== dld (Dihydrolipoyl dehydrogenase), Xenopus tropicalis [A0A6I8RYB7] ==

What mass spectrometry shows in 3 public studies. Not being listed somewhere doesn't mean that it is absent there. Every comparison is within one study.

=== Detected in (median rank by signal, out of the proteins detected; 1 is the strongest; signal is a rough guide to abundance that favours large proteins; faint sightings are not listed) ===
- stratum corneum	rank 44 of 290 (1 study)
- embryo	rank 210 of 1900 (1 study)
- toe tip	rank 430 of 2300 (1 study)
- toe tip with claw	rank 450 of 2100 (1 study)
- back skin	rank 670 of 2100 (1 study)

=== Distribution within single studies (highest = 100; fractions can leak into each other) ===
- toe tip with claw 100, toe tip 84, back skin 47

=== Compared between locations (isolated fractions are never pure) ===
- clawless outer toe tips vs back skin, in Xenopus tropicalis: 1.8x higher (n=3)